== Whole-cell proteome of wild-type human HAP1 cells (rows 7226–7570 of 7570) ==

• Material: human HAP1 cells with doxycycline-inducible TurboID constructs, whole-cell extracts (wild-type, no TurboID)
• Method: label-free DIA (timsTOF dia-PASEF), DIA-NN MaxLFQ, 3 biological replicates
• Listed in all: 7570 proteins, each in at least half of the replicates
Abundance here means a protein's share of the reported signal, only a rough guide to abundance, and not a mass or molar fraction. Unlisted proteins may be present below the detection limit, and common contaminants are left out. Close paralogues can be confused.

• AR – Androgen receptor: 4.1 ppm
• NMU – Neuromedin-U: 4.1 ppm, seen in 2 of 3
• COX18 – Cytochrome c oxidase assembly protein COX18, mitochondrial: 4.1 ppm, seen in 2 of 3
• ZNF627 – Zinc finger protein 627: 4 ppm, seen in 2 of 3
• CORO2B – Coronin-2B: 4 ppm
• CECR2 – Chromatin remodeling regulator CECR2: 4 ppm
• SOWAHC – Ankyrin repeat domain-containing protein SOWAHC: 4 ppm
• SLX4IP – Protein SLX4IP: 4 ppm
• SETD6 – N-lysine methyltransferase SETD6: 4 ppm
• MLLT10 – Protein AF-10: 4 ppm, seen in 2 of 3
• SGCD – Delta-sarcoglycan: 4 ppm
• KAZN – Kazrin: 4 ppm
• CAPN5 – Calpain-5: 4 ppm, seen in 2 of 3
• CTDNEP1 – CTD nuclear envelope phosphatase 1: 4 ppm, seen in 2 of 3
• HOOK2 – Protein Hook homolog 2: 4 ppm
• SARAF – Store-operated calcium entry-associated regulatory factor: 4 ppm, seen in 2 of 3
• DYNLT2B – Dynein light chain Tctex-type protein 2B: 3.9 ppm
• DIPK1B – Divergent protein kinase domain 1B: 3.9 ppm
• EPHB2 – Ephrin type-B receptor 2: 3.9 ppm, seen in 2 of 3
• TEPSIN – AP-4 complex accessory subunit Tepsin: 3.9 ppm
• SFXN2 – Sideroflexin-2: 3.9 ppm
• ADARB1 – Double-stranded RNA-specific editase 1: 3.9 ppm, seen in 2 of 3
• HELB – DNA helicase B: 3.9 ppm
• CCHCR1 – Coiled-coil alpha-helical rod protein 1: 3.9 ppm
• SERAC1 – Protein SERAC1: 3.9 ppm, seen in 2 of 3
• CLTCL1 – Clathrin heavy chain 2: 3.9 ppm, seen in 2 of 3
• UBL3 – Ubiquitin-like protein 3: 3.8 ppm, seen in 2 of 3
• ALG12 – Dol-P-Man:Man(7)GlcNAc(2)-PP-Dol alpha-1,6-mannosyltransferase: 3.8 ppm, seen in 2 of 3
• PPTC7 – Protein phosphatase PTC7 homolog: 3.8 ppm
• CEP95 – Centrosomal protein of 95 kDa: 3.8 ppm
• DGCR2 – Integral membrane protein DGCR2/IDD: 3.8 ppm
• CDS2 – Phosphatidate cytidylyltransferase 2: 3.8 ppm, seen in 2 of 3
• PIGO – GPI ethanolamine phosphate transferase 3, catalytic subunit: 3.8 ppm, seen in 2 of 3
• MFSD8 – Major facilitator superfamily domain-containing protein 8: 3.8 ppm
• YY2 – Transcription factor YY2: 3.8 ppm
• SCML1 – Sex comb on midleg-like protein 1: 3.8 ppm
• ARAP3 – Arf-GAP with Rho-GAP domain, ANK repeat and PH domain-containing protein 3: 3.8 ppm, seen in 2 of 3
• PRDM2 – PR domain zinc finger protein 2: 3.8 ppm
• COA5 – Cytochrome c oxidase assembly factor 5: 3.8 ppm
• BBS2 – BBSome complex member BBS2: 3.8 ppm
• HOXA10 – Homeobox protein Hox-A10: 3.8 ppm
• SLC1A4 – Neutral amino acid transporter A: 3.8 ppm, seen in 2 of 3
• SLX4 – Structure-specific endonuclease subunit SLX4: 3.8 ppm
• G2E3 – G2/M phase-specific E3 ubiquitin-protein ligase: 3.8 ppm
• SCAND1 – SCAN domain-containing protein 1: 3.8 ppm, seen in 2 of 3
• SLC11A2 – Natural resistance-associated macrophage protein 2: 3.8 ppm, seen in 2 of 3
• PACS2 – Phosphofurin acidic cluster sorting protein 2: 3.8 ppm
• PCSK6 – Proprotein convertase subtilisin/kexin type 6: 3.8 ppm
• C6orf120 – UPF0669 protein C6orf120: 3.7 ppm
• SDC4 – Syndecan-4: 3.7 ppm
• PGPEP1 – Pyroglutamyl-peptidase 1: 3.7 ppm, seen in 2 of 3
• CCPG1 – Cell cycle progression protein 1: 3.7 ppm, seen in 2 of 3
• SPICE1 – Spindle and centriole-associated protein 1: 3.7 ppm, seen in 2 of 3
• SLC12A7 – Solute carrier family 12 member 7: 3.7 ppm
• MAP3K1 – Mitogen-activated protein kinase kinase kinase 1: 3.7 ppm
• ATP7B – Copper-transporting ATPase 2: 3.7 ppm, seen in 2 of 3
• QPRT – Nicotinate-nucleotide pyrophosphorylase [carboxylating]: 3.7 ppm, seen in 2 of 3
• CYP2S1 – Cytochrome P450 2S1: 3.7 ppm, seen in 2 of 3
• UTF1 – Undifferentiated embryonic cell transcription factor 1: 3.7 ppm, seen in 2 of 3
• ABCB8 – Mitochondrial potassium channel ATP-binding subunit: 3.7 ppm, seen in 2 of 3
• DTWD1 – tRNA-uridine aminocarboxypropyltransferase 1: 3.7 ppm
• KLF5 – Krueppel-like factor 5: 3.7 ppm
• BRCA2 – Breast cancer type 2 susceptibility protein: 3.7 ppm
• GAS2L3 – GAS2-like protein 3: 3.7 ppm, seen in 2 of 3
• GATM – Glycine amidinotransferase, mitochondrial: 3.7 ppm
• SLC25A32 – Solute carrier family 25 member 32: 3.6 ppm, seen in 2 of 3
• COL4A6 – Collagen alpha-6(IV) chain: 3.6 ppm
• OGFOD3 – 2-oxoglutarate and iron-dependent oxygenase domain-containing protein 3: 3.6 ppm, seen in 2 of 3
• MYLK – Myosin light chain kinase, smooth muscle: 3.6 ppm
• UBE2J1 – Ubiquitin-conjugating enzyme E2 J1: 3.6 ppm
• ZNF146 – Zinc finger protein OZF: 3.6 ppm, seen in 2 of 3
• PCGF2 – Polycomb group RING finger protein 2: 3.6 ppm, seen in 2 of 3
• ERCC8 – DNA excision repair protein ERCC-8: 3.6 ppm
• SERPINF1 – Pigment epithelium-derived factor: 3.6 ppm, seen in 2 of 3
• STXBP5 – Syntaxin-binding protein 5: 3.6 ppm
• ANGEL1 – Protein angel homolog 1: 3.6 ppm
• TMEM87B – Transmembrane protein 87B: 3.6 ppm
• FAM219B – Protein FAM219B: 3.6 ppm
• ZNF121 – Zinc finger protein 121: 3.6 ppm, seen in 2 of 3
• TNIP2 – TNFAIP3-interacting protein 2: 3.6 ppm
• WHR1 – Winged helix repair factor 1: 3.6 ppm
• ENOX2 – Ecto-NOX disulfide-thiol exchanger 2: 3.6 ppm
• CENPL – Centromere protein L: 3.5 ppm
• TMEM248 – Transmembrane protein 248: 3.5 ppm
• PECR – Peroxisomal trans-2-enoyl-CoA reductase: 3.5 ppm, seen in 2 of 3
• GRIK2 – Glutamate receptor ionotropic, kainate 2: 3.5 ppm
• SYNGR3 – Synaptogyrin-3: 3.5 ppm
• XYLT2 – Xylosyltransferase 2: 3.5 ppm, seen in 2 of 3
• PLXNC1 – Plexin-C1: 3.5 ppm, seen in 2 of 3
• RGPD5 – RANBP2-like and GRIP domain-containing protein 5/6: 3.5 ppm, seen in 2 of 3
• SFXN3 – Sideroflexin-3: 3.5 ppm, seen in 2 of 3
• TRIM23 – E3 ubiquitin-protein ligase TRIM23: 3.5 ppm, seen in 2 of 3
• MINK1 – Misshapen-like kinase 1: 3.4 ppm
• NABP2 – SOSS complex subunit B1: 3.4 ppm
• UQCC5 – Ubiquinol-cytochrome c reductase complex assembly factor 5: 3.4 ppm, seen in 2 of 3
• MPLKIP – M-phase-specific PLK1-interacting protein: 3.4 ppm
• TTC8 – Tetratricopeptide repeat protein 8: 3.4 ppm, seen in 2 of 3
• RCE1 – CAAX prenyl protease 2: 3.4 ppm, seen in 2 of 3
• KIAA1549 – UPF0606 protein KIAA1549: 3.4 ppm
• RRAGD – Ras-related GTP-binding protein D: 3.4 ppm, seen in 2 of 3
• MEX3C – RNA-binding E3 ubiquitin-protein ligase MEX3C: 3.4 ppm
• PLCB4 – 1-phosphatidylinositol 4,5-bisphosphate phosphodiesterase beta-4: 3.4 ppm, seen in 2 of 3
• ALG11 – GDP-Man:Man(3)GlcNAc(2)-PP-Dol alpha-1,2-mannosyltransferase: 3.4 ppm, seen in 2 of 3
• CNTROB – Centrobin: 3.4 ppm, seen in 2 of 3
• TNFAIP2 – Tumor necrosis factor alpha-induced protein 2: 3.4 ppm
• ZNF711 – Zinc finger protein 711: 3.4 ppm, seen in 2 of 3
• DEPDC1 – DEP domain-containing protein 1A: 3.4 ppm, seen in 2 of 3
• LRRC8B – Volume-regulated anion channel subunit LRRC8B: 3.4 ppm, seen in 2 of 3
• LRIG2 – Leucine-rich repeats and immunoglobulin-like domains protein 2: 3.4 ppm, seen in 2 of 3
• LHPP – Phospholysine phosphohistidine inorganic pyrophosphate phosphatase: 3.3 ppm, seen in 2 of 3
• RASSF3 – Ras association domain-containing protein 3: 3.3 ppm, seen in 2 of 3
• MIIP – Migration and invasion-inhibitory protein: 3.3 ppm
• TPCN1 – Two pore channel protein 1: 3.3 ppm
• GNAO1 – Guanine nucleotide-binding protein G(o) subunit alpha: 3.3 ppm, seen in 2 of 3
• CLCN6 – H(+)/Cl(-) exchange transporter 6: 3.3 ppm
• RBM47 – RNA-binding protein 47: 3.3 ppm
• MBD4 – Methyl-CpG-binding domain protein 4: 3.3 ppm
• MPV17 – Mitochondrial inner membrane protein Mpv17: 3.3 ppm, seen in 2 of 3
• CPEB4 – Cytoplasmic polyadenylation element-binding protein 4: 3.3 ppm
• WIPF1 – WAS/WASL-interacting protein family member 1: 3.3 ppm
• TCF4 – Transcription factor 4: 3.3 ppm
• ENTPD7 – Ectonucleoside triphosphate diphosphohydrolase 7: 3.2 ppm
• UBXN2B – UBX domain-containing protein 2B: 3.2 ppm
• CEP70 – Centrosomal protein of 70 kDa: 3.2 ppm
• PHF12 – PHD finger protein 12: 3.2 ppm
• JMJD7 – Bifunctional peptidase and (3S)-lysyl hydroxylase JMJD7: 3.2 ppm
• NLRX1 – NLR family member X1: 3.2 ppm, seen in 2 of 3
• NAXD – ATP-dependent (S)-NAD(P)H-hydrate dehydratase: 3.2 ppm
• ARL5A – ADP-ribosylation factor-like protein 5A: 3.2 ppm
• DMTN – Dematin: 3.2 ppm
• CNTNAP1 – Contactin-associated protein 1: 3.2 ppm, seen in 2 of 3
• DHRSX – Polyprenol dehydrogenase: 3.2 ppm
• NEK2 – Serine/threonine-protein kinase Nek2: 3.2 ppm, seen in 2 of 3
• HSF2 – Heat shock factor protein 2: 3.2 ppm
• ZNF316 – Zinc finger protein 316: 3.2 ppm
• TRAM1 – Translocating chain-associated membrane protein 1: 3.2 ppm
• ARHGEF40 – Rho guanine nucleotide exchange factor 40: 3.2 ppm
• FOXA1 – Hepatocyte nuclear factor 3-alpha: 3.2 ppm
• HS6ST2 – Heparan-sulfate 6-O-sulfotransferase 2: 3.2 ppm, seen in 2 of 3
• CNNM2 – Metal transporter CNNM2: 3.2 ppm, seen in 2 of 3
• REEP3 – Receptor expression-enhancing protein 3: 3.2 ppm, seen in 2 of 3
• LIPT2 – Octanoyl-[acyl-carrier-protein]:protein N-octanoyltransferase LIPT2, mitochondrial: 3.2 ppm
• VEZF1 – Vascular endothelial zinc finger 1: 3.2 ppm, seen in 2 of 3
• MAST2 – Microtubule-associated serine/threonine-protein kinase 2: 3.2 ppm, seen in 2 of 3
• PROSER3 – Proline and serine-rich protein 3: 3.1 ppm, seen in 2 of 3
• GOLT1B – Vesicle transport protein GOT1B: 3.1 ppm, seen in 2 of 3
• UBE3B – Ubiquitin-protein ligase E3B: 3.1 ppm, seen in 2 of 3
• SLC5A3 – Sodium/myo-inositol cotransporter: 3.1 ppm, seen in 2 of 3
• ZSCAN21 – Zinc finger and SCAN domain-containing protein 21: 3.1 ppm, seen in 2 of 3
• ARHGAP39 – Rho GTPase-activating protein 39: 3.1 ppm
• DUSP7 – Dual specificity protein phosphatase 7: 3.1 ppm, seen in 2 of 3
• PFKFB2 – 6-phosphofructo-2-kinase/fructose-2,6-bisphosphatase 2: 3.1 ppm
• FAAP100 – Fanconi anemia core complex-associated protein 100: 3.1 ppm
• AP1AR – AP-1 complex-associated regulatory protein: 3.1 ppm
• MAPK7 – Mitogen-activated protein kinase 7: 3.1 ppm
• RTN1 – Reticulon-1: 3 ppm
• ZDHHC9 – Palmitoyltransferase ZDHHC9: 3 ppm
• ULBP3 – UL16-binding protein 3: 3 ppm
• CUEDC1 – CUE domain-containing protein 1: 3 ppm, seen in 2 of 3
• CEP104 – Centrosomal protein of 104 kDa: 3 ppm
• GPRC5C – G-protein coupled receptor family C group 5 member C: 3 ppm
• ZMAT5 – Zinc finger matrin-type protein 5: 3 ppm, seen in 2 of 3
• HYCC2 – Hyccin 2: 3 ppm, seen in 2 of 3
• DOP1A – Protein DOP1A: 3 ppm
• USP20 – Ubiquitin carboxyl-terminal hydrolase 20: 2.9 ppm
• PRDM10 – PR domain zinc finger protein 10: 2.9 ppm
• ADCK1 – AarF domain-containing protein kinase 1: 2.9 ppm
• STK32C – Serine/threonine-protein kinase 32C: 2.9 ppm, seen in 2 of 3
• SPRTN – DNA-dependent metalloprotease SPRTN: 2.9 ppm, seen in 2 of 3
• ARHGEF17 – Rho guanine nucleotide exchange factor 17: 2.9 ppm
• TMEM102 – Transmembrane protein 102: 2.9 ppm, seen in 2 of 3
• DENND5B – DENN domain-containing protein 5B: 2.9 ppm, seen in 2 of 3
• PSEN1 – Presenilin-1: 2.9 ppm, seen in 2 of 3
• FANCM – Fanconi anemia group M protein: 2.9 ppm
• SFMBT2 – Scm-like with four MBT domains protein 2: 2.9 ppm
• PCDHB5 – Protocadherin beta-5: 2.9 ppm
• ATF3 – Cyclic AMP-dependent transcription factor ATF-3: 2.9 ppm
• CELSR2 – Cadherin EGF LAG seven-pass G-type receptor 2: 2.8 ppm
• B3GNT2 – N-acetyllactosaminide beta-1,3-N-acetylglucosaminyltransferase 2: 2.8 ppm
• PAQR3 – Progestin and adipoQ receptor family member 3: 2.8 ppm
• VSNL1 – Visinin-like protein 1: 2.8 ppm
• SHROOM1 – Protein Shroom1: 2.8 ppm
• NFKBIB – NF-kappa-B inhibitor beta: 2.8 ppm
• DOLPP1 – Dolichyldiphosphatase 1: 2.8 ppm, seen in 2 of 3
• EMC10 – ER membrane protein complex subunit 10: 2.8 ppm, seen in 2 of 3
• RAB5IF – GEL complex subunit OPTI: 2.8 ppm, seen in 2 of 3
• HECA – Headcase protein homolog: 2.8 ppm
• AP5S1 – AP-5 complex subunit sigma-1: 2.8 ppm
• UBN1 – Ubinuclein-1: 2.8 ppm
• ZBTB12 – Zinc finger and BTB domain-containing protein 12: 2.8 ppm, seen in 2 of 3
• NSUN3 – tRNA (cytosine(34)-C(5))-methyltransferase, mitochondrial: 2.8 ppm
• DEPDC5 – GATOR1 complex protein DEPDC5: 2.8 ppm
• TMEM256 – Transmembrane protein 256: 2.8 ppm, seen in 2 of 3
• RAB38 – Ras-related protein Rab-38: 2.8 ppm
• ITPRIP – Inositol 1,4,5-trisphosphate receptor-interacting protein: 2.8 ppm, seen in 2 of 3
• NEFL – Neurofilament light polypeptide: 2.8 ppm, seen in 2 of 3
• CRAMP1 – Protein cramped-like: 2.8 ppm, seen in 2 of 3
• ETV6 – Transcription factor ETV6: 2.8 ppm, seen in 2 of 3
• CNTN1 – Contactin-1: 2.7 ppm, seen in 2 of 3
• HACE1 – E3 ubiquitin-protein ligase HACE1: 2.7 ppm
• SGPP1 – Sphingosine-1-phosphate phosphatase 1: 2.7 ppm, seen in 2 of 3
• DOCK4 – Dedicator of cytokinesis protein 4: 2.7 ppm, seen in 2 of 3
• TFCP2L1 – Transcription factor CP2-like protein 1: 2.6 ppm
• JAG1 – Protein jagged-1: 2.6 ppm
• SLC26A6 – Solute carrier family 26 member 6: 2.6 ppm, seen in 2 of 3
• TMEM41A – Transmembrane protein 41A: 2.6 ppm, seen in 2 of 3
• SLC25A46 – Mitochondrial outer membrane protein SLC25A46: 2.6 ppm, seen in 2 of 3
• POLK – DNA polymerase kappa: 2.6 ppm
• ZC3H12C – Probable ribonuclease ZC3H12C: 2.6 ppm, seen in 2 of 3
• CCNQ – Cyclin-Q: 2.6 ppm
• CIB1 – Calcium and integrin-binding protein 1: 2.6 ppm
• TENT4A – Terminal nucleotidyltransferase 4A: 2.6 ppm
• ABHD4 – (Lyso)-N-acylphosphatidylethanolamine lipase: 2.5 ppm
• TNRC6C – Trinucleotide repeat-containing gene 6C protein: 2.5 ppm, seen in 2 of 3
• ARHGAP27 – Rho GTPase-activating protein 27: 2.5 ppm, seen in 2 of 3
• USP54 – Ubiquitin carboxyl-terminal hydrolase 54: 2.5 ppm, seen in 2 of 3
• PPP1R37 – Protein phosphatase 1 regulatory subunit 37: 2.5 ppm, seen in 2 of 3
• FOXJ2 – Forkhead box protein J2: 2.5 ppm
• SBNO2 – Protein strawberry notch homolog 2: 2.5 ppm, seen in 2 of 3
• PWWP2B – PWWP domain-containing protein 2B: 2.5 ppm, seen in 2 of 3
• DENND1A – DENN domain-containing protein 1A: 2.5 ppm
• RASSF5 – Ras association domain-containing protein 5: 2.5 ppm
• VKORC1L1 – Vitamin K epoxide reductase complex subunit 1-like protein 1: 2.5 ppm, seen in 2 of 3
• USP6NL – USP6 N-terminal-like protein: 2.5 ppm, seen in 2 of 3
• PLPP6 – Polyisoprenoid diphosphate/phosphate phosphohydrolase PLPP6: 2.5 ppm, seen in 2 of 3
• EID2 – EP300-interacting inhibitor of differentiation 2: 2.5 ppm, seen in 2 of 3
• FAM8A1 – Protein FAM8A1: 2.5 ppm
• PPP2R3B – Serine/threonine-protein phosphatase 2A regulatory subunit B'' subunit beta: 2.5 ppm, seen in 2 of 3
• CCDC138 – Coiled-coil domain-containing protein 138: 2.5 ppm, seen in 2 of 3
• CARD8 – Caspase recruitment domain-containing protein 8: 2.5 ppm
• SLC37A4 – Glucose-6-phosphate exchanger SLC37A4: 2.4 ppm, seen in 2 of 3
• FBXO46 – F-box only protein 46: 2.4 ppm
• RHBDD2 – Rhomboid domain-containing protein 2: 2.4 ppm
• ATF6B – Cyclic AMP-dependent transcription factor ATF-6 beta: 2.4 ppm, seen in 2 of 3
• PIEZO1 – Piezo-type mechanosensitive ion channel component 1: 2.4 ppm, seen in 2 of 3
• MMAA – Methylmalonic aciduria type A protein, mitochondrial: 2.4 ppm
• MBD6 – Methyl-CpG-binding domain protein 6: 2.4 ppm
• FBXL15 – F-box/LRR-repeat protein 15: 2.3 ppm
• ZC3H3 – Zinc finger CCCH domain-containing protein 3: 2.3 ppm
• ZDHHC12 – Palmitoyltransferase ZDHHC12: 2.3 ppm
• CNST – Consortin: 2.3 ppm
• STRIP2 – Striatin-interacting protein 2: 2.3 ppm, seen in 2 of 3
• BTG1 – Protein BTG1: 2.3 ppm, seen in 2 of 3
• NDST1 – Bifunctional heparan sulfate N-deacetylase/N-sulfotransferase 1: 2.3 ppm
• ERG28 – Ergosterol biosynthetic protein 28 homolog: 2.3 ppm, seen in 2 of 3
• ADGRL3 – Adhesion G protein-coupled receptor L3: 2.3 ppm, seen in 2 of 3
• ZNF691 – Zinc finger protein 691: 2.3 ppm, seen in 2 of 3
• SLC12A6 – Solute carrier family 12 member 6: 2.3 ppm, seen in 2 of 3
• TIMP3 – Metalloproteinase inhibitor 3: 2.3 ppm, seen in 2 of 3
• KCTD7 – BTB/POZ domain-containing protein KCTD7: 2.2 ppm, seen in 2 of 3
• ARMCX5 – Armadillo repeat-containing X-linked protein 5: 2.2 ppm, seen in 2 of 3
• CBX6 – Chromobox protein homolog 6: 2.2 ppm, seen in 2 of 3
• TNFRSF11A – Tumor necrosis factor receptor superfamily member 11A: 2.2 ppm, seen in 2 of 3
• ITGB8 – Integrin beta-8: 2.2 ppm, seen in 2 of 3
• MIGA1 – Mitoguardin 1: 2.2 ppm, seen in 2 of 3
• ANAPC13 – Anaphase-promoting complex subunit 13: 2.2 ppm, seen in 2 of 3
• GNG4 – Guanine nucleotide-binding protein G(I)/G(S)/G(O) subunit gamma-4: 2.2 ppm
• PLD1 – Phospholipase D1: 2.2 ppm, seen in 2 of 3
• CARMIL2 – Capping protein, Arp2/3 and myosin-I linker protein 2: 2.2 ppm, seen in 2 of 3
• GPBP1L1 – Vasculin-like protein 1: 2.2 ppm, seen in 2 of 3
• LRFN3 – Leucine-rich repeat and fibronectin type-III domain-containing protein 3: 2.1 ppm, seen in 2 of 3
• PNMA8A – Paraneoplastic antigen-like protein 8A: 2.1 ppm, seen in 2 of 3
• ZBED5 – Zinc finger BED domain-containing protein 5: 2.1 ppm, seen in 2 of 3
• MACIR – Macrophage immunometabolism regulator: 2.1 ppm
• EXT1 – Exostosin-1: 2.1 ppm, seen in 2 of 3
• ALKBH7 – Alpha-ketoglutarate-dependent dioxygenase alkB homolog 7, mitochondrial: 2.1 ppm, seen in 2 of 3
• CEP164 – Centrosomal protein of 164 kDa: 2.1 ppm
• ZKSCAN8 – Zinc finger protein with KRAB and SCAN domains 8: 2.1 ppm, seen in 2 of 3
• PIK3R3 – Phosphatidylinositol 3-kinase regulatory subunit gamma: 2.1 ppm, seen in 2 of 3
• FAM89A – Protein FAM89A: 2.1 ppm, seen in 2 of 3
• ATF6 – Cyclic AMP-dependent transcription factor ATF-6 alpha: 2.1 ppm
• ADCY3 – Adenylate cyclase type 3: 2.1 ppm, seen in 2 of 3
• PHLDB2 – Pleckstrin homology-like domain family B member 2: 2.1 ppm, seen in 2 of 3
• C2CD2L – Phospholipid transfer protein C2CD2L: 2.1 ppm, seen in 2 of 3
• BRF1 – Transcription factor IIIB 90 kDa subunit: 2 ppm, seen in 2 of 3
• SLITRK2 – SLIT and NTRK-like protein 2: 2 ppm, seen in 2 of 3
• PCNX3 – Pecanex-like protein 3: 2 ppm, seen in 2 of 3
• OLFM2 – Noelin-2: 2 ppm, seen in 2 of 3
• SLC23A2 – Solute carrier family 23 member 2: 2 ppm, seen in 2 of 3
• SLC17A5 – Sialin: 2 ppm, seen in 2 of 3
• DGKQ – Diacylglycerol kinase theta: 2 ppm
• DUSP19 – Dual specificity protein phosphatase 19: 2 ppm, seen in 2 of 3
• JADE2 – E3 ubiquitin-protein ligase Jade-2: 2 ppm
• HOXC13 – Homeobox protein Hox-C13: 2 ppm, seen in 2 of 3
• PAQR4 – Progestin and adipoQ receptor family member 4: 1.9 ppm, seen in 2 of 3
• PWWP3A – PWWP domain-containing DNA repair factor 3A: 1.9 ppm, seen in 2 of 3
• TYMP – Thymidine phosphorylase: 1.9 ppm, seen in 2 of 3
• ADGRA3 – Adhesion G protein-coupled receptor A3: 1.8 ppm
• FAM171A1 – Protein FAM171A1: 1.8 ppm, seen in 2 of 3
• SYNJ2 – Synaptojanin-2: 1.8 ppm, seen in 2 of 3
• CPS1 – Carbamoyl-phosphate synthase [ammonia], mitochondrial: 1.8 ppm
• SNX13 – Sorting nexin-13: 1.8 ppm, seen in 2 of 3
• GNG7 – Guanine nucleotide-binding protein G(I)/G(S)/G(O) subunit gamma-7: 1.8 ppm, seen in 2 of 3
• CYBA – Cytochrome b-245 light chain: 1.8 ppm, seen in 2 of 3
• C2CD3 – C2 domain-containing protein 3: 1.8 ppm, seen in 2 of 3
• FRRS1 – Ferric-chelate reductase 1: 1.8 ppm, seen in 2 of 3
• ATP13A2 – Polyamine-transporting ATPase 13A2: 1.7 ppm
• PXMP2 – Peroxisomal membrane protein 2: 1.7 ppm, seen in 2 of 3
• TMEM65 – Transmembrane protein 65: 1.7 ppm, seen in 2 of 3
• SLC38A9 – Neutral amino acid transporter 9: 1.7 ppm
• APBA3 – Amyloid-beta A4 precursor protein-binding family A member 3: 1.6 ppm, seen in 2 of 3
• MOXD1 – DBH-like monooxygenase protein 1: 1.6 ppm, seen in 2 of 3
• VCPKMT – Protein N-lysine methyltransferase METTL21D: 1.6 ppm, seen in 2 of 3
• HAPLN3 – Hyaluronan and proteoglycan link protein 3: 1.6 ppm, seen in 2 of 3
• KCTD17 – BTB/POZ domain-containing protein KCTD17: 1.6 ppm, seen in 2 of 3
• ROR2 – Tyrosine-protein kinase transmembrane receptor ROR2: 1.5 ppm, seen in 2 of 3
• TC2N – Tandem C2 domains nuclear protein: 1.5 ppm, seen in 2 of 3
• EEF2KMT – Protein-lysine N-methyltransferase EEF2KMT: 1.5 ppm, seen in 2 of 3
• PACC1 – Proton-activated chloride channel: 1.4 ppm
• SYDE2 – Rho GTPase-activating protein SYDE2: 1.4 ppm, seen in 2 of 3
• ABCC10 – ATP-binding cassette sub-family C member 10: 1.4 ppm, seen in 2 of 3
• CHCHD7 – Coiled-coil-helix-coiled-coil-helix domain-containing protein 7: 1.4 ppm
• LIPT1 – Lipoyl amidotransferase LIPT1, mitochondrial: 1.3 ppm, seen in 2 of 3
• GUCY1A1 – Guanylate cyclase soluble subunit alpha-1: 1.3 ppm
• CEP162 – Centrosomal protein of 162 kDa: 1.3 ppm
• LPCAT2 – Lysophosphatidylcholine acyltransferase 2: 1.3 ppm, seen in 2 of 3
• TMEM98 – Transmembrane protein 98: 1.3 ppm, seen in 2 of 3
• PPP1R11 – E3 ubiquitin-protein ligase PPP1R11: 1.3 ppm, seen in 2 of 3
• HROB – Homologous recombination OB-fold protein: 1.3 ppm, seen in 2 of 3
• SCAP – Sterol regulatory element-binding protein cleavage-activating protein: 1.3 ppm, seen in 2 of 3
• ATPSCKMT – ATP synthase subunit C lysine N-methyltransferase: 1.3 ppm, seen in 2 of 3
• RAB39A – Ras-related protein Rab-39A: 1.2 ppm, seen in 2 of 3
• SMURF2 – E3 ubiquitin-protein ligase SMURF2: 1.2 ppm, seen in 2 of 3
• HOXD13 – Homeobox protein Hox-D13: 1.2 ppm, seen in 2 of 3
• ITGA1 – Integrin alpha-1: 1.2 ppm, seen in 2 of 3
• UNKL – Putative E3 ubiquitin-protein ligase UNKL: 1.1 ppm, seen in 2 of 3
• CEP68 – Centrosomal protein of 68 kDa: 1.1 ppm, seen in 2 of 3
• RAD51B – DNA repair protein RAD51 homolog 2: 1.1 ppm, seen in 2 of 3
• PDP2 – [Pyruvate dehydrogenase [acetyl-transferring]]-phosphatase 2, mitochondrial: 1 ppm, seen in 2 of 3
• AUTS2 – Autism susceptibility gene 2 protein: 1 ppm, seen in 2 of 3
• TBCK – TBC domain-containing protein kinase-like protein: 1 ppm, seen in 2 of 3
• LRFN1 – Leucine-rich repeat and fibronectin type III domain-containing protein 1: 0.98 ppm, seen in 2 of 3
• CCT6B – T-complex protein 1 subunit zeta-2: 0.96 ppm, seen in 2 of 3
• RTKN2 – Rhotekin-2: 0.96 ppm, seen in 2 of 3
• MDFIC – MyoD family inhibitor domain-containing protein: 0.95 ppm, seen in 2 of 3
• DCBLD1 – Discoidin, CUB and LCCL domain-containing protein 1: 0.93 ppm, seen in 2 of 3
• ARHGEF39 – Rho guanine nucleotide exchange factor 39: 0.87 ppm
• RNF170 – E3 ubiquitin-protein ligase RNF170: 0.85 ppm, seen in 2 of 3
• ARHGAP44 – Rho GTPase-activating protein 44: 0.81 ppm, seen in 2 of 3
• COBL – Protein cordon-bleu: 0.77 ppm, seen in 2 of 3
• TNFRSF1A – Tumor necrosis factor receptor superfamily member 1A: 0.75 ppm, seen in 2 of 3
• FANCG – Fanconi anemia group G protein: 0.68 ppm, seen in 2 of 3
• MT-ND4 – NADH-ubiquinone oxidoreductase chain 4: 0.67 ppm, seen in 2 of 3
• IRS2 – Insulin receptor substrate 2: 0.66 ppm, seen in 2 of 3
• RNF166 – E3 ubiquitin-protein ligase RNF166: 0.5 ppm, seen in 2 of 3